**Styxl2, Serine/threonine/tyrosine interacting like 2, Rattus norvegicus [D3ZRM0]**

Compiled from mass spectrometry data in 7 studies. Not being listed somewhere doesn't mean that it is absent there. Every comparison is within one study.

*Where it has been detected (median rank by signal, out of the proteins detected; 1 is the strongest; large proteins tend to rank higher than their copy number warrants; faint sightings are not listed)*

  atrial cardiomyocytes — no. 1600 of 4400 (1 study)
  cardiomyocytes — no. 1600 of 3000 (1 study)
  heart — no. 2900 of 5500 (2 studies, 2600 to 3200)

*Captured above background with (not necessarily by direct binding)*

  PDE3A1-mCherry pull-down vs mCherry alone [RFP-Trap pull-downs from neonatal rat ventricular myocytes]: quantified only in PDE3A1 bait (n=3)
  PDE3A2-mCherry pull-down vs mCherry alone [RFP-Trap pull-downs from neonatal rat ventricular myocytes]: quantified only in PDE3A2 bait (n=3)

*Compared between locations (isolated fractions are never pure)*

  cardiac fibroblasts vs cardiomyocytes [Rattus norvegicus]: quantified only in cardiomyocytes (n=3)

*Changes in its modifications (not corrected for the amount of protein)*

  S1070 phosphorylation (D3ZRM0): DNP vs untreated [differentiated rat L6 myotubes]: 1.8-fold lower (n=4)
  S1070 phosphorylation (D3ZRM0): hyperosmotic stress vs untreated [differentiated rat L6 myotubes]: 9.9-fold lower (n=3)
  S1074 phosphorylation (D3ZRM0): DNP vs untreated [differentiated rat L6 myotubes]: 1.8-fold lower (n=4)
  S1074 phosphorylation (D3ZRM0): hyperosmotic stress vs untreated [differentiated rat L6 myotubes]: 9.9-fold lower (n=3)
  S330 phosphorylation (D3ZRM0): hyperosmotic stress vs untreated [differentiated rat L6 myotubes]: 4-fold lower (n=3)
  S427 phosphorylation (D3ZRM0): hyperosmotic stress vs untreated [differentiated rat L6 myotubes]: 1.8-fold lower (n=3)
  S429 phosphorylation (D3ZRM0): hyperosmotic stress vs untreated [differentiated rat L6 myotubes]: 2-fold lower (n=3)
  S430 phosphorylation (D3ZRM0): DNP vs untreated [differentiated rat L6 myotubes]: 2.4-fold lower (n=4)
  S432 phosphorylation (D3ZRM0): DNP vs untreated [differentiated rat L6 myotubes]: 4.4-fold lower (n=4)
  S432 phosphorylation (D3ZRM0): thapsigargin vs untreated [differentiated rat L6 myotubes]: 2.5-fold lower (n=4)
  S432 phosphorylation (D3ZRM0): hyperosmotic stress vs untreated [differentiated rat L6 myotubes]: 8.8-fold lower (n=3)
  S434 phosphorylation (D3ZRM0): DNP vs untreated [differentiated rat L6 myotubes]: 2.5-fold lower (n=4)
  S434 phosphorylation (D3ZRM0): hyperosmotic stress vs untreated [differentiated rat L6 myotubes]: 6.8-fold lower (n=3)
  S500 phosphorylation (D3ZRM0): aripiprazole vs untreated [differentiated rat L6 myotubes]: 1.9-fold higher (n=4)
  S504 phosphorylation (D3ZRM0): hyperosmotic stress vs untreated [differentiated rat L6 myotubes]: 2.1-fold lower (n=3)
  S552 phosphorylation (D3ZRM0): myocardial hypertrophy and fibrosis model vs control [rat cardiac cells in an in vitro model of myocardial hypertrophy and fibrosis]: 2.6-fold lower (n=3)
  S552 phosphorylation (D3ZRM0): hyperosmotic stress vs untreated [differentiated rat L6 myotubes]: 7.3-fold lower (n=3)
  S559 phosphorylation (D3ZRM0): hyperosmotic stress vs untreated [differentiated rat L6 myotubes]: 4.3-fold lower (n=3)
  S624 phosphorylation (D3ZRM0): DNP vs untreated [differentiated rat L6 myotubes]: 4.4-fold lower (n=4)
  S624 phosphorylation (D3ZRM0): hyperosmotic stress vs untreated [differentiated rat L6 myotubes]: 6.8-fold lower (n=3)
  S734 phosphorylation (D3ZRM0): aripiprazole vs untreated [differentiated rat L6 myotubes]: 1.8-fold higher (n=4)
  S737 phosphorylation (D3ZRM0): aripiprazole vs untreated [differentiated rat L6 myotubes]: 2.1-fold higher (n=4)
  S955 phosphorylation (D3ZRM0): DNP vs untreated [differentiated rat L6 myotubes]: 4.1-fold lower (n=4)
  S955 phosphorylation (D3ZRM0): thapsigargin vs untreated [differentiated rat L6 myotubes]: 2.2-fold higher (n=4)
  S955 phosphorylation (D3ZRM0): hyperosmotic stress vs untreated [differentiated rat L6 myotubes]: 9.6-fold lower (n=3)
  S957 phosphorylation (D3ZRM0): thapsigargin vs untreated [differentiated rat L6 myotubes]: 3.2-fold higher (n=4)
  S961 phosphorylation (D3ZRM0): DNP vs untreated [differentiated rat L6 myotubes]: 4.1-fold lower (n=4)
  S963 phosphorylation (D3ZRM0): DNP vs untreated [differentiated rat L6 myotubes]: 4.1-fold lower (n=4)
  S963 phosphorylation (D3ZRM0): aripiprazole vs untreated [differentiated rat L6 myotubes]: 4-fold lower (n=4)
  S963 phosphorylation (D3ZRM0): hyperosmotic stress vs untreated [differentiated rat L6 myotubes]: 12-fold lower (n=3)
  S965 phosphorylation (D3ZRM0): hyperosmotic stress vs untreated [differentiated rat L6 myotubes]: 5.5-fold lower (n=3)
  T425 phosphorylation (D3ZRM0): aripiprazole vs untreated [differentiated rat L6 myotubes]: 2.7-fold lower (n=4)
  T425 phosphorylation (D3ZRM0): thapsigargin vs untreated [differentiated rat L6 myotubes]: 4.5-fold higher (n=4)
  T627 phosphorylation (D3ZRM0): DNP vs untreated [differentiated rat L6 myotubes]: 4.2-fold lower (n=4)
  T627 phosphorylation (D3ZRM0): aripiprazole vs untreated [differentiated rat L6 myotubes]: 3.5-fold lower (n=4)
  T627 phosphorylation (D3ZRM0): hyperosmotic stress vs untreated [differentiated rat L6 myotubes]: 5.5-fold lower (n=3)
  T782 phosphorylation (D3ZRM0): hyperosmotic stress vs untreated [differentiated rat L6 myotubes]: 4.4-fold lower (n=3)